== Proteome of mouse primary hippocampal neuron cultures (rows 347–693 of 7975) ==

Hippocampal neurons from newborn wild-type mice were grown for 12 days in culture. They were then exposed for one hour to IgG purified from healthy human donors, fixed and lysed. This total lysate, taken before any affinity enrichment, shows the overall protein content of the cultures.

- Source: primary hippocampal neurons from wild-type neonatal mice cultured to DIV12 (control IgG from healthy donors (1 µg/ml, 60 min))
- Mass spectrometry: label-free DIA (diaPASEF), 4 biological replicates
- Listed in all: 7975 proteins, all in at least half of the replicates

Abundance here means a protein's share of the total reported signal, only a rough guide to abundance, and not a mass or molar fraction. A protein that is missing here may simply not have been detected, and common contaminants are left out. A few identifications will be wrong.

- Uqcrh [P99028] [0.058%]
- Myh10 [Q61879] [0.058%]
- Idh3g [P70404] [0.058%]
- Prkcg [P63318] [0.058%]
- Ndufa9 [Q9DC69] [0.058%]
- Sod2 [P09671] [0.057%]
- Cct8 [P42932] [0.057%]
- Ppib [P24369] [0.057%]
- Map1a [Q9QYR6] [0.057%]
- Cdc42 [P60766] [0.057%]
- Slc17a7 [Q3TXX4] [0.057%]
- Pitpna [P53810] [0.057%]
- Ppp1cb [P62141] [0.056%]
- Rab1b [Q9D1G1] [0.056%]
- Etfb [Q9DCW4] [0.056%]
- Atl1 [Q8BH66] [0.056%]
- Snap25 [P60879] [0.056%]
- Rplp0 [P14869] [0.056%]
- Rps2 [P25444] [0.056%]
- Nap1l4 [Q78ZA7] [0.056%]
- Septin5 [Q9Z2Q6] [0.055%]
- Ndufb10 [Q9DCS9] [0.055%]
- Ybx1 [P62960] [0.055%]
- Rpl19 [P84099] [0.055%]
- Atp6v1c1 [Q9Z1G3] [0.055%]
- Apoe [P08226] [0.055%]
- Acaa1a [Q921H8] [0.055%]
- Rpl8 [P62918] [0.055%]
- Cd47 [Q61735] [0.055%]
- Actr3 [Q99JY9] [0.055%]
- Gdap1l1 [Q8VE33] [0.054%]
- Stip1 [Q60864] [0.054%]
- Mtch2 [Q791V5] [0.054%]
- Clta [O08585] [0.054%]
- Acat2 [Q8CAY6] [0.054%]
- Slc25a1 [Q8JZU2] [0.054%]
- Rab3c [P62823] [0.054%]
- Vat1 [Q62465] [0.054%]
- Amph [Q7TQF7] [0.054%]
- Ddost [O54734] [0.054%]
- Echs1 [Q8BH95] [0.054%]
- Rpl10 [Q6ZWV3] [0.053%]
- Nap1l1 [P28656] [0.053%]
- Atp4a [Q64436] [0.053%]
- Atp6v1e1 [P50518] [0.053%]
- Rps24 [P62849] [0.053%]
- Gnaq [P21279] [0.053%]
- Npm1 [Q61937] [0.052%]
- Phgdh [Q61753] [0.052%]
- Csnk2a1 [Q60737] [0.052%]
- Rap1a [P62835] [0.052%]
- Rpl18 [P35980] [0.052%]
- Cyb5b [Q9CQX2] [0.052%]
- Pgam1 [Q9DBJ1] [0.052%]
- Ddx3x [Q62167] [0.052%]
- Atp6v1g2 [Q9WTT4] [0.052%]
- Arpc2 [Q9CVB6] [0.052%]
- Ndufs3 [Q9DCT2] [0.052%]
- Psma6 [Q9QUM9] [0.052%]
- C1qbp [O35658] [0.051%]
- Macroh2a1 [Q9QZQ8] [0.051%]
- Ywhah [P68510] [0.051%]
- Rhoa [Q9QUI0] [0.051%]
- Rps23 [P62267] [0.05%]
- Ly6h [Q9WUC3] [0.05%]
- Psmc1 [P62192] [0.05%]
- Hsp90b1 [P08113] [0.05%]
- Myef2 [Q8C854] [0.05%]
- Purb [O35295] [0.05%]
- Ndufs2 [Q91WD5] [0.05%]
- Psmc5 [P62196] [0.05%]
- Hnrnpc [Q9Z204] [0.05%]
- Rps29 [P62274] [0.05%]
- Add1 [Q9QYC0] [0.05%]
- Sv2a [Q9JIS5] [0.049%]
- Cand1 [Q6ZQ38] [0.049%]
- Tmem35a [Q9D328] [0.049%]
- Sfxn3 [Q91V61] [0.049%]
- Ppp1r9b [Q6R891] [0.049%]
- Abhd6 [Q8R2Y0] [0.049%]
- Cct5 [P80316] [0.049%]
- Synj1 [Q8CHC4] [0.049%]
- Acaa2 [Q8BWT1] [0.048%]
- Rplp2 [P99027] [0.048%]
- Tspan7 [Q62283] [0.048%]
- Usp9x [P70398] [0.048%]
- Lrpprc [Q6PB66] [0.048%]
- Ctsd [P18242] [0.048%]
- Gpd2 [Q64521] [0.048%]
- Idh2 [P54071] [0.048%]
- Ndrg2 [Q9QYG0] [0.047%]
- Atp1b2 [P14231] [0.047%]
- Sucla2 [Q9Z2I9] [0.047%]
- Actr2 [P61161] [0.047%]
- Abi2 [P62484] [0.047%]
- Ppp2r5d [Q7TNL5] [0.047%]
- Hpca [P84075] [0.047%]
- Fyn [P39688] [0.047%]
- Ndufv1 [Q91YT0] [0.047%]
- Ap2a1 [P17426] [0.047%]
- Idh3b [Q91VA7] [0.047%]
- Clasp2 [Q8BRT1] [0.047%]
- Cpe [Q00493] [0.047%]
- Cmpk1 [Q9DBP5] [0.047%]
- Fus [P56959] [0.047%]
- Atp1a2 [Q6PIE5] [0.046%]
- Ckmt1 [P30275] [0.046%]
- Atp5if1 [O35143] [0.046%]
- Npepps [Q11011] [0.046%]
- Rpl29 [P47915] [0.046%]
- Rps6 [P62754] [0.046%]
- Pcbp1 [P60335] [0.046%]
- Dnm1l [Q8K1M6] [0.046%]
- Slc6a11 [P31650] [0.046%]
- Rpl23a [P62751] [0.046%]
- Abcd3 [P55096] [0.046%]
- Ppp3r1 [Q63810] [0.046%]
- Pde2a [Q922S4] [0.046%]
- Gnai2 [P08752] [0.046%]
- Rpn1 [Q91YQ5] [0.046%]
- Pafah1b3 [Q61205] [0.046%]
- Camk2g [Q923T9] [0.045%]
- Aldh6a1 [Q9EQ20] [0.045%]
- Immt [Q8CAQ8] [0.045%]
- Rab14 [Q91V41] [0.045%]
- Stmn1 [P54227] [0.045%]
- Capzb [P47757] [0.045%]
- Eef1a2 [P62631] [0.045%]
- Arpc4 [P59999] [0.045%]
- Cpne4 [Q8BLR2] [0.045%]
- Ran [P62827] [0.045%]
- Ppp2r5e [Q61151] [0.045%]
- Atp2b2 [Q9R0K7] [0.044%]
- Actr1a [P61164] [0.044%]
- Palm [Q9Z0P4] [0.044%]
- Trap1 [Q9CQN1] [0.044%]
- Vps35 [Q9EQH3] [0.044%]
- Eif3c [Q8R1B4] [0.044%]
- Eif5a [P63242] [0.044%]
- Uqcrb [Q9D855] [0.044%]
- Psmd11 [Q8BG32] [0.044%]
- Hnrnpl [Q8R081] [0.044%]
- Arpc1a [Q9R0Q6] [0.044%]
- Aars1 [Q8BGQ7] [0.043%]
- Aldh5a1 [Q8BWF0] [0.043%]
- Kif5c [P28738] [0.043%]
- Rps25 [P62852] [0.043%]
- Bin1 [O08539] [0.043%]
- Psip1 [Q99JF8] [0.043%]
- Prxl2a [Q9CYH2] [0.043%]
- Atp2a2 [O55143] [0.043%]
- Nckap1 [P28660] [0.043%]
- Rpl18a [P62717] [0.043%]
- Gng2 [P63213] [0.043%]
- Ap2s1 [P62743] [0.042%]
- Them4 [Q3UUI3] [0.042%]
- Slc4a4 [O88343] [0.042%]
- Lgals1 [P16045] [0.042%]
- Rpl9 [P51410] [0.042%]
- Aldh1l1 [Q8R0Y6] [0.042%]
- Rps27 [Q6ZWU9] [0.042%]
- Dctn1 [O08788] [0.042%]
- Trim28 [Q62318] [0.042%]
- Rplp1 [P47955] [0.042%]
- Ddx39b [Q9Z1N5] [0.042%]
- Cdk5 [P49615] [0.042%]
- Nipsnap1 [O55125] [0.042%]
- Gna11 [P21278] [0.041%]
- Txn [P10639] [0.041%]
- Dynlrb1 [P62627] [0.041%]
- Bsg [P18572] [0.041%]
- Aldh2 [P47738] [0.041%]
- Pacs1 [Q8K212] [0.041%]
- Asns [Q61024] [0.041%]
- Snap47 [Q8R570] [0.041%]
- Dnajc6 [Q80TZ3] [0.041%]
- Add2 [Q9QYB8] [0.041%]
- Psmc4 [P54775] [0.041%]
- Hp1bp3 [Q3TEA8] [0.041%]
- Wdr7 [Q920I9] [0.041%]
- Hsd17b12 [O70503] [0.041%]
- H1-4 [P43274] [0.041%]
- Tecr [Q9CY27] [0.04%]
- Kctd12 [Q6WVG3] [0.04%]
- Rab2a [P53994] [0.04%]
- Rpl15 [Q9CZM2] [0.04%]
- Nono [Q99K48] [0.04%]
- Rars1 [Q9D0I9] [0.04%]
- Dync1li1 [Q8R1Q8] [0.04%]
- Ddah1 [Q9CWS0] [0.04%]
- Sars1 [P26638] [0.04%]
- Kpnb1 [P70168] [0.04%]
- Rpl21 [O09167] [0.04%]
- Kcnd3 [Q9Z0V1] [0.04%]
- Camkv [Q3UHL1] [0.04%]
- Dhx9 [O70133] [0.04%]
- Uqcrfs1 [Q9CR68] [0.04%]
- Cmas [Q99KK2] [0.04%]
- Eif2s2 [Q99L45] [0.04%]
- Snrpd3 [P62320] [0.04%]
- Rufy3 [Q9D394] [0.04%]
- Ndufc2 [Q9CQ54] [0.039%]
- Wdr47 [Q8CGF6] [0.039%]
- Otub1 [Q7TQI3] [0.039%]
- Atp6v1g1 [Q9CR51] [0.039%]
- Alcam [Q61490] [0.039%]
- Pfkm [P47857] [0.039%]
- Hnrnpdl [Q9Z130] [0.039%]
- Sfxn1 [Q99JR1] [0.039%]
- Rpl11 [Q9CXW4] [0.039%]
- Negr1 [Q80Z24] [0.038%]
- Cend1 [Q9JKC6] [0.038%]
- Rpl3 [P27659] [0.038%]
- Prkar2b [P31324] [0.038%]
- Kif2a [P28740] [0.038%]
- Cap1 [P40124] [0.038%]
- Rpl13a [P19253] [0.038%]
- Sdhc [Q9CZB0] [0.037%]
- Vps29 [Q9QZ88] [0.037%]
- Ddx1 [Q91VR5] [0.037%]
- Lrp1 [Q91ZX7] [0.037%]
- Ndufs7 [Q9DC70] [0.037%]
- Rac3 [P60764] [0.037%]
- Abhd12 [Q99LR1] [0.037%]
- Eif3a [P23116] [0.037%]
- Ephx1 [Q9D379] [0.037%]
- Klc1 [O88447] [0.037%]
- Cxadr [P97792] [0.037%]
- Rab1a [P62821] [0.037%]
- Scrn1 [Q9CZC8] [0.037%]
- Psma2 [P49722] [0.037%]
- Cnrip1 [Q5M8N0] [0.037%]
- Psap [Q61207] [0.037%]
- Ndufs1 [Q91VD9] [0.037%]
- Ube2l3 [P68037] [0.037%]
- Aak1 [Q3UHJ0] [0.037%]
- Rpl26 [P61255] [0.037%]
- Tmx4 [Q8C0L0] [0.036%]
- Cops3 [O88543] [0.036%]
- Tmsb10 [Q6ZWY8] [0.036%]
- Ndufa6 [Q9CQZ5] [0.036%]
- Ak4 [Q9WUR9] [0.036%]
- Slc12a5 [Q91V14] [0.036%]
- Ehd3 [Q9QXY6] [0.036%]
- Timm13 [P62075] [0.036%]
- Phyhipl [Q8BGT8] [0.036%]
- Rpl36 [P47964] [0.036%]
- Vars1 [Q9Z1Q9] [0.036%]
- Slc25a11 [Q9CR62] [0.036%]
- Ndrg3 [Q9QYF9] [0.036%]
- Hspa4 [Q61316] [0.036%]
- Rpl24 [Q8BP67] [0.036%]
- Opa1 [P58281] [0.036%]
- Ipo5 [Q8BKC5] [0.036%]
- Atp6v1d [P57746] [0.036%]
- Bri3bp [Q8BXV2] [0.036%]
- Rab5c [P35278] [0.036%]
- Coq9 [Q8K1Z0] [0.036%]
- Prdx6 [O08709] [0.035%]
- Map1lc3b [Q9CQV6] [0.035%]
- Acta1 [P68134] [0.035%]
- Comtd1 [Q8BIG7] [0.035%]
- Eef1d [P57776] [0.035%]
- Get3 [O54984] [0.035%]
- Rtcb [Q99LF4] [0.035%]
- Sptbn2 [Q68FG2] [0.035%]
- Rpl5 [P47962] [0.035%]
- Plxna1 [P70206] [0.035%]
- Uqcr10 [Q8R1I1] [0.035%]
- Ergic1 [Q9DC16] [0.035%]
- Ndufv2 [Q9D6J6] [0.035%]
- Clptm1 [Q8VBZ3] [0.035%]
- Tomm70 [Q9CZW5] [0.035%]
- Fads2 [Q9Z0R9] [0.035%]
- Hprt1 [P00493] [0.035%]
- Ctnnb1 [Q02248] [0.035%]
- SWISS-PROT:P35527 [CON41] [0.034%]
- Acsl4 [Q9QUJ7] [0.034%]
- Srcin1 [Q9QWI6] [0.034%]
- Eif2s3x [Q9Z0N1] [0.034%]
- Lamp2 [P17047] [0.034%]
- Prnp [P04925] [0.034%]
- Sgta [Q8BJU0] [0.034%]
- Slc8a2 [Q8K596] [0.034%]
- Khsrp [Q3U0V1] [0.034%]
- Pura [P42669] [0.034%]
- Marcksl1 [P28667] [0.034%]
- Dbi [P31786] [0.034%]
- Tardbp [Q921F2] [0.034%]
- Ndufb7 [Q9CR61] [0.034%]
- Nucb1 [Q02819] [0.034%]
- Ehd1 [Q9WVK4] [0.034%]
- Cyb5r3 [Q9DCN2] [0.034%]
- Agk [Q9ESW4] [0.034%]
- Erh [P84089] [0.034%]
- Naca [P70670] [0.034%]
- Cask [O70589] [0.033%]
- Mtco1 [P00397] [0.033%]
- Hnrnpa0 [Q9CX86] [0.033%]
- Kif5b [Q61768] [0.033%]
- Pygl [Q9ET01] [0.033%]
- Prkar1a [Q9DBC7] [0.033%]
- Ndufb5 [Q9CQH3] [0.033%]
- Sfxn5 [Q925N0] [0.033%]
- Grpel1 [Q99LP6] [0.033%]
- Eif4h [Q9WUK2] [0.033%]
- Coro1a [O89053] [0.033%]
- Gnai1 [B2RSH2] [0.033%]
- Septin3 [Q9Z1S5] [0.033%]
- Gsto1 [O09131] [0.033%]
- Snrpe [P62305] [0.033%]
- Rack1 [P68040] [0.033%]
- Kgd4 [Q9CQX8] [0.033%]
- Prkce [P16054] [0.032%]
- Rhob [P62746] [0.032%]
- Psmd3 [P14685] [0.032%]
- Gda [Q9R111] [0.032%]
- Ptprs [B0V2N1] [0.032%]
- Park7 [Q99LX0] [0.032%]
- Abi1 [Q8CBW3] [0.032%]
- Eprs1 [Q8CGC7] [0.032%]
- Slk [O54988] [0.032%]
- Hmgb1 [P63158] [0.032%]
- Ppp1ca [P62137] [0.032%]
- Aldh18a1 [Q9Z110] [0.032%]
- Gstm5 [P48774] [0.032%]
- Ntm [Q99PJ0] [0.032%]
- Prkaca [P05132] [0.032%]
- Tmed9 [Q99KF1] [0.032%]
- Copa [Q8CIE6] [0.032%]
- Dars1 [Q922B2] [0.031%]
- Ap3d1 [O54774] [0.031%]
- Mars1 [Q68FL6] [0.031%]
- Prkra [Q9WTX2] [0.031%]
- Farp1 [F8VPU2] [0.031%]
- Eif4g1 [Q6NZJ6] [0.031%]
- Tmx2 [Q9D710] [0.031%]
- Psd3 [Q2PFD7] [0.031%]
- Atp5mk [Q78IK2] [0.031%]
- Cops2 [P61202] [0.031%]
- Gnas [Q6R0H7] [0.031%]
- Hist2h2aa1 [Q6GSS7] [0.031%]
- Timm10 [P62073] [0.031%]
- Macroh2a2 [Q8CCK0] [0.031%]
- Acsl6 [Q91WC3] [0.031%]
- Shmt2 [Q9CZN7] [0.031%]
- Akr1a1 [Q9JII6] [0.031%]